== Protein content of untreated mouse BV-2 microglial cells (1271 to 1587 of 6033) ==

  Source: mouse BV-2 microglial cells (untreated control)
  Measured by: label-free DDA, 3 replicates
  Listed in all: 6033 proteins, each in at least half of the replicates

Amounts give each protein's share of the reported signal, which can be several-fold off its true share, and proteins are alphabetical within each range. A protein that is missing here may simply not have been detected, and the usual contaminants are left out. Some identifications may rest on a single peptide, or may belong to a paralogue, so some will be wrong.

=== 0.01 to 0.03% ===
  Acaa2 – 3-ketoacyl-CoA thiolase, mitochondrial
  Acot9 – Acyl-coenzyme A thioesterase 9, mitochondrial
  Acsl5 – Long-chain-fatty-acid--CoA ligase 5
  Actr1a – Alpha-centractin
  Adprh – ADP-ribosylhydrolase ARH1
  Alg5 – Dolichyl-phosphate beta-glucosyltransferase
  Alox5ap – Arachidonate 5-lipoxygenase-activating protein
  Ankfy1 – Rabankyrin-5
  Anpep – Aminopeptidase N
  Anxa6 – Annexin A6
  Ap1b1 – AP-1 complex subunit beta-1
  Ap1g1 – AP-1 complex subunit gamma-1
  Apeh – Acylamino-acid-releasing enzyme
  Apmap – Adipocyte plasma membrane-associated protein
  Arf4 – ADP-ribosylation factor 4
  Arf5 – ADP-ribosylation factor 5
  Atp5mg – ATP synthase F(0) complex subunit g, mitochondrial
  Atp6v1d – V-type proton ATPase subunit D
  B2m – Beta-2-microglobulin
  Bag2 – BAG family molecular chaperone regulator 2
  Bax – Apoptosis regulator BAX
  Bbln – Bublin coiled-coil protein
  Bin2 – Bridging integrator 2
  Brix1 – Ribosome biogenesis protein BRX1 homolog
  Btk – Tyrosine-protein kinase BTK
  Bysl – Bystin
  Calu – Calumenin
  Capza2 – F-actin-capping protein subunit alpha-2
  Cbfb – Core-binding factor subunit beta
  Cbx5 – Chromobox protein homolog 5
  Ccdc12 – Coiled-coil domain-containing protein 12
  Cd5l – CD5 antigen-like
  Cdk2 – Cyclin-dependent kinase 2
  Cebpz – CCAAT/enhancer-binding protein zeta
  Cisd1 – CDGSH iron-sulfur domain-containing protein 1
  Cisd3 – CDGSH iron-sulfur domain-containing protein 3, mitochondrial
  Clptm1 – Putative lipid scramblase CLPTM1
  Cops5 – COP9 signalosome complex subunit 5
  Cops7a – COP9 signalosome complex subunit 7a
  Coq6 – Ubiquinone biosynthesis monooxygenase COQ6, mitochondrial
  Cox7a2 – Cytochrome c oxidase subunit 7A2, mitochondrial
  Cpsf6 – Cleavage and polyadenylation specificity factor subunit 6
  Cul4b – Cullin-4B
  Cyrib – CYFIP-related Rac1 interactor B
  Dctn2 – Dynactin subunit 2
  Dctn3 – Dynactin subunit 3
  Ddx1 – ATP-dependent RNA helicase DDX1
  Ddx56 – Probable ATP-dependent RNA helicase DDX56
  Dnmt3a – DNA (cytosine-5)-methyltransferase 3A
  Drg2 – Developmentally-regulated GTP-binding protein 2
  Dusp3 – Dual specificity protein phosphatase 3
  Edf1 – Endothelial differentiation-related factor 1
  Epb41l2 – Band 4.1-like protein 2
  Esyt1 – Extended synaptotagmin-1
  Exosc10 – Exosome complex component 10
  Exosc4 – Exosome complex component RRP41
  FAM120A – Constitutive coactivator of PPAR-gamma-like protein 1
  Fam193b – Protein FAM193B
  Fam50a – Protein FAM50A
  Fhod1 – FH1/FH2 domain-containing protein 1
  Fmnl1 – Formin-like protein 1
  Gatb – Glutamyl-tRNA(Gln) amidotransferase subunit B, mitochondrial
  Gfm1 – Elongation factor G, mitochondrial
  Glo1 – Lactoylglutathione lyase
  Gmeb1 – Glucocorticoid modulatory element-binding protein 1
  Gnas – Guanine nucleotide-binding protein G(s) subunit alpha isoforms short
  Gns – N-acetylglucosamine-6-sulfatase
  Grn – Progranulin
  Hccs – Holocytochrome c-type synthase
  Heatr1 – HEAT repeat-containing 1
  Hells – Lymphocyte-specific helicase
  Hmgcs1 – Hydroxymethylglutaryl-CoA synthase, cytoplasmic
  Hnrnpr – Heterogeneous nuclear ribonucleoprotein R
  Hspa14 – Heat shock 70 kDa protein 14
  Idi1 – Isopentenyl-diphosphate Delta-isomerase 1
  Ifi207 – Interferon-activated gene 207
  Ifitm3 – Interferon-induced transmembrane protein 3
  Imp4 – U3 small nucleolar ribonucleoprotein protein IMP4
  Impa1 – Inositol-1-monophosphatase
  Kgd4 – Alpha-ketoglutarate dehydrogenase component 4
  Khnyn – Protein KHNYN
  Kpna4 – Importin subunit alpha-3
  Ktn1 – Kinectin
  Leo1 – RNA polymerase-associated protein LEO1
  Lsm2 – U6 snRNA-associated Sm-like protein LSm2
  Lsm4 – U6 snRNA-associated Sm-like protein LSm4
  Lsm6 – U6 snRNA-associated Sm-like protein LSm6
  Luc7l2 – Putative RNA-binding protein Luc7-like 2
  Lyar – Cell growth-regulating nucleolar protein
  M6pr – Cation-dependent mannose-6-phosphate receptor
  Mad2l1 – Mitotic spindle assembly checkpoint protein MAD2A
  Max – Protein max
  Mcts1 – Malignant T-cell-amplified sequence 1
  Mlec – Malectin
  Mov10 – Putative helicase MOV-10
  Mrpl17 – Large ribosomal subunit protein bL17m
  Mrpl32 – Large ribosomal subunit protein bL32m
  Mrpl38 – Large ribosomal subunit protein mL38
  Mrps6 – Small ribosomal subunit protein bS6m
  Myo1e – Unconventional myosin-Ie
  Naa10 – N-alpha-acetyltransferase 10
  Naxe – NAD(P)H-hydrate epimerase
  Ncf1 – Neutrophil cytosol factor 1
  Ncf4 – Neutrophil cytosol factor 4
  Ndufs3 – NADH dehydrogenase [ubiquinone] iron-sulfur protein 3, mitochondrial
  Ndufs4 – NADH dehydrogenase [ubiquinone] iron-sulfur protein 4, mitochondrial
  Nes – Nestin
  Nfu1 – NFU1 iron-sulfur cluster scaffold homolog, mitochondrial
  Nip7 – 60S ribosome subunit biogenesis protein NIP7 homolog
  Noc2l – Nucleolar complex protein 2 homolog
  Nol11 – Nucleolar protein 11
  Nop10 – H/ACA ribonucleoprotein complex subunit 3
  Nsa2 – Ribosome biogenesis protein NSA2 homolog
  Nup107 – Nuclear pore complex protein Nup107
  Nup188 – Nucleoporin NUP188
  Nup214 – Nuclear pore complex protein Nup214
  Nup98 – Nuclear pore complex protein Nup98-Nup96
  Oas1a – 2'-5'-oligoadenylate synthase 1A
  Osbpl8 – Oxysterol-binding protein-related protein 8
  Paip1 – Polyadenylate-binding protein-interacting protein 1
  Pak1 – Non-specific serine/threonine protein kinase
  Pals2 – Protein PALS2
  Parp9 – Protein mono-ADP-ribosyltransferase PARP9
  Pdcl3 – Phosducin-like protein 3
  Pdik1l – Serine/threonine-protein kinase PDIK1L
  Pfdn2 – Prefoldin subunit 2
  Pik3c2a – Phosphatidylinositol 4-phosphate 3-kinase C2 domain-containing subunit alpha
  Plod3 – Multifunctional procollagen lysine hydroxylase and glycosyltransferase LH3
  Pno1 – RNA-binding protein PNO1
  Pnpt1 – Polyribonucleotide nucleotidyltransferase 1, mitochondrial
  Poglut1 – Protein O-glucosyltransferase 1
  Pol – Retrovirus-related Pol polyprotein
  Poldip2 – Polymerase delta-interacting protein 2
  Poldip3 – Polymerase delta-interacting protein 3
  Polr1c – DNA-directed RNA polymerases I and III subunit RPAC1
  Polr2k – DNA-directed RNA polymerases I, II, and III subunit RPABC4
  Pot1b – Protection of telomeres 1B
  Ppa2 – Inorganic pyrophosphatase 2, mitochondrial
  Ppat – Amidophosphoribosyltransferase
  Ppil1 – Peptidyl-prolyl cis-trans isomerase-like 1
  Ppp1ca – Serine/threonine-protein phosphatase PP1-alpha catalytic subunit
  Prkar1a – cAMP-dependent protein kinase type I-alpha regulatory subunit
  Prkar2a – cAMP-dependent protein kinase type II-alpha regulatory subunit
  Prpf40a – Pre-mRNA-processing factor 40 homolog A
  Prpf6 – Pre-mRNA-processing factor 6
  Psmd5 – 26S proteasome non-ATPase regulatory subunit 5
  Pspc1 – Paraspeckle component 1
  Ptpn1 – Tyrosine-protein phosphatase non-receptor type 1
  Ptprc – Receptor-type tyrosine-protein phosphatase C
  Pum3 – Pumilio homolog 3
  Pycr2 – Pyrroline-5-carboxylate reductase 2
  Rab18 – Ras-related protein Rab-18
  Rab3d – Ras-related protein Rab-3D
  Rab3gap1 – Rab3 GTPase-activating protein catalytic subunit
  Ranbp3 – Ran-binding protein 3
  Rbm6 – RNA-binding motif protein 6
  Rdh11 – Retinol dehydrogenase 11
  Rer1 – Protein RER1
  Rfc2 – Replication factor C subunit 2
  Ric8a – Chaperone Ric-8A
  Rnmt – mRNA cap guanine-N(7) methyltransferase
  Rpf2 – Ribosome production factor 2 homolog
  Rrp9 – U3 small nucleolar RNA-interacting protein 2
  RTRAF – RNA transcription, translation and transport factor protein
  Sacm1l – Phosphatidylinositol-3-phosphatase SAC1
  Sco1 – Protein SCO1 homolog, mitochondrial
  Scp2 – Sterol carrier protein 2
  Sdhc – Succinate dehydrogenase cytochrome b560 subunit, mitochondrial
  Sec61g – Protein transport protein Sec61 subunit gamma
  Sepsecs – O-phosphoseryl-tRNA(Sec) selenium transferase
  Septin11 – Septin-11
  Septin7 – Septin-7
  Sf3b5 – Splicing factor 3B subunit 5
  Sgpl1 – Sphingosine-1-phosphate lyase 1
  Sh3pxd2b – SH3 and PX domain-containing protein 2B
  Skic2 – Superkiller complex protein 2
  Slc25a11 – Mitochondrial 2-oxoglutarate/malate carrier protein
  Slc2a1 – Solute carrier family 2, facilitated glucose transporter member 1
  Slc38a2 – Sodium-coupled neutral amino acid symporter 2
  Slc7a5 – Large neutral amino acids transporter small subunit 1
  Sltm – SAFB-like transcription modulator
  Smarca4 – SWI/SNF-related matrix-associated actin-dependent regulator of chromatin subfamily A member 4
  Smarcc1 – SWI/SNF complex subunit SMARCC1
  Smpdl3b – Acid sphingomyelinase-like phosphodiesterase 3b
  Snx6 – Sorting nexin-6
  Soat1 – Sterol O-acyltransferase 1
  Spag7 – Sperm-associated antigen 7
  Spcs1 – Signal peptidase complex subunit 1
  Spr – Sepiapterin reductase
  Srp54 – Signal recognition particle subunit SRP54
  Srp68 – Signal recognition particle subunit SRP68
  Srp72 – Signal recognition particle subunit SRP72
  Srsf10 – Serine/arginine-rich splicing factor 10
  Stag2 – Cohesin subunit SA-2
  Stoml2 – Stomatin-like protein 2, mitochondrial
  Stx18 – Syntaxin-18
  Sugt1 – Protein SGT1 homolog
  Syk – Tyrosine-protein kinase SYK
  Tbcc – Tubulin-specific Chaperone C
  Tbl3 – Transducin beta-like protein 3
  Tm9sf3 – Transmembrane 9 superfamily member 3
  Tma16 – Translation machinery-associated protein 16
  Tmco1 – Calcium load-activated calcium channel
  Tmed4 – Transmembrane emp24 domain-containing protein 4
  Tmod3 – Tropomodulin-3
  Top2b – DNA topoisomerase 2-beta
  Ubtf – Nucleolar transcription factor 1
  Uchl1 – Ubiquitin carboxyl-terminal hydrolase isozyme L1
  Ulk1 – Serine/threonine-protein kinase ULK1
  Uso1 – General vesicular transport factor p115
  Usp7 – Ubiquitin carboxyl-terminal hydrolase 7
  Utp15 – U3 small nucleolar RNA-associated protein 15 homolog
  Utp18 – U3 small nucleolar RNA-associated protein 18 homolog
  Vdac3 – Non-selective voltage-gated ion channel VDAC3
  Vps35l – VPS35 endosomal protein-sorting factor-like
  Wdfy4 – WD repeat- and FYVE domain-containing protein 4
  Wdr46 – WD repeat-containing protein 46
  Xab2 – Pre-mRNA-splicing factor SYF1
  Xpo5 – Exportin-5
  Ykt6 – Synaptobrevin homolog YKT6

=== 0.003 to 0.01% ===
  Aacs – Acetoacetyl-CoA synthetase
  Abhd12 – Lysophosphatidylserine lipase ABHD12
  Acat2 – Acetyl-CoA acetyltransferase, cytosolic
  Acsl3 – Fatty acid CoA ligase Acsl3
  Actl6a – Actin-like protein 6A
  Adi1 – Acireductone dioxygenase
  Agk – Acylglycerol kinase, mitochondrial
  Apobr – Apolipoprotein B receptor
  Atf1 – Cyclic AMP-dependent transcription factor ATF-1
  Cat – Catalase
  Ccdc86 – Coiled-coil domain-containing protein 86
  Cdk11b – Cyclin-dependent kinase 11B
  Chtop – Chromatin target of PRMT1 protein
  Clasp2 – CLIP-associating protein 2
  Cox6c – Cytochrome c oxidase subunit 6C
  Cpsf2 – Cleavage and polyadenylation specificity factor subunit 2
  Csrp1 – Cysteine and glycine-rich protein 1
  Ctnnbl1 – Beta-catenin-like protein 1
  Cyb5a – Cytochrome b5
  Dnajc11 – DnaJ homolog subfamily C member 11
  Dpm1 – Dolichol-phosphate mannosyltransferase subunit 1
  Eci1 – Enoyl-CoA delta isomerase 1, mitochondrial
  Ehd1 – EH domain-containing protein 1
  Emc8 – ER membrane protein complex subunit 8
  Erap1 – Endoplasmic reticulum aminopeptidase 1
  Ero1a – ERO1-like protein alpha
  Esf1 – ESF1 homolog
  Exosc2 – Exosome complex component RRP4
  Fam136a – Protein FAM136A
  Fkbp8 – Peptidyl-prolyl cis-trans isomerase FKBP8
  Fxr2 – Fragile X mental retardation syndrome-related protein 2
  Galnt7 – N-acetylgalactosaminyltransferase 7
  Gatd1 – Glutamine amidotransferase-like class 1 domain-containing protein 1
  Ghitm – Growth hormone-inducible transmembrane protein
  Gigyf2 – GRB10-interacting GYF protein 2
  Gmpr – GMP reductase 1
  Gnb1 – Guanine nucleotide-binding protein G(I)/G(S)/G(T) subunit beta-1
  Gps1 – COP9 signalosome complex subunit 1
  Gtf2f1 – General transcription factor IIF subunit 1
  Gtf2i – General transcription factor II-I
  Hmbs – Porphobilinogen deaminase
  Imp3 – U3 small nucleolar ribonucleoprotein protein IMP3
  Kif5b – Kinesin-1 heavy chain
  Lmnb2 – Lamin-B2
  Lsm12 – Protein LSM12
  Lsm8 – U6 snRNA-associated Sm-like protein LSm8
  Map1s – Microtubule-associated protein 1S
  Mrps34 – Small ribosomal subunit protein mS34
  Msh6 – DNA mismatch repair protein Msh6
  mt-Co3 – Cytochrome c oxidase subunit 3
  Mta3 – Metastasis-associated protein MTA3
  Mydgf – Myeloid-derived growth factor
  Myo1d – Unconventional myosin-Id
  Naa20 – N-alpha-acetyltransferase 20
  Nbn – Nibrin
  Ndufs2 – NADH dehydrogenase [ubiquinone] iron-sulfur protein 2, mitochondrial
  Nop14 – Nucleolar protein 14
  Pafah1b2 – Platelet-activating factor acetylhydrolase IB subunit alpha2
  Pcbd2 – Pterin-4-alpha-carbinolamine dehydratase 2
  Pdcd6 – Programmed cell death protein 6
  Pgm2 – Phosphopentomutase
  Pin4 – Peptidyl-prolyl cis-trans isomerase NIMA-interacting 4
  Pmm2 – Phosphomannomutase 2
  Polr1b – DNA-directed RNA polymerase I subunit RPA2
  Polr2a – DNA-directed RNA polymerase II subunit RPB1
  Ppan – Suppressor of SWI4 1 homolog
  Ppih – Peptidyl-prolyl cis-trans isomerase
  Ppp1cb – Serine/threonine-protein phosphatase PP1-beta catalytic subunit
  Ppp2r1b – Serine/threonine-protein phosphatase 2A 65 kDa regulatory subunit A beta isoform
  Ptpn18 – Tyrosine-protein phosphatase
  Rab10 – Ras-related protein Rab-10
  Rab11fip1 – Rab11 family-interacting protein 1
  Rab21 – Ras-related protein Rab-21
  Rabl3 – Rab-like protein 3
  Racgap1 – Rac GTPase-activating protein 1
  Ralb – Ras-related protein Ral-B
  Rfc5 – Replication factor C subunit 5
  Riox2 – Ribosomal oxygenase 2
  Rrm2 – Ribonucleoside-diphosphate reductase subunit M2
  Sart3 – Spliceosome associated factor 3, U4/U6 recycling protein
  Scyl2 – SCY1-like protein 2
  Shtn1 – Shootin-1
  Smarca5 – SWI/SNF-related matrix-associated actin-dependent regulator of chromatin subfamily A member 5
  Srp14 – Signal recognition particle 14 kDa protein
  Srsf9 – Serine/arginine-rich splicing factor 9
  Stt3b – Dolichyl-diphosphooligosaccharide--protein glycosyltransferase subunit STT3B
  Sympk – Symplekin
  Ttll12 – Tubulin--tyrosine ligase-like protein 12
  Twf1 – Twinfilin-1
  Vamp8 – Vesicle-associated membrane protein 8
  Was – Actin nucleation-promoting factor WAS
  Washc5 – WASH complex subunit 5
  Wdr3 – WD repeat-containing protein 3
  Wdr36 – WD repeat domain 36
  Wdr75 – WD repeat-containing protein 75
  Xpot – Exportin-T
  Zc3hav1 – Zinc finger CCCH-type antiviral protein 1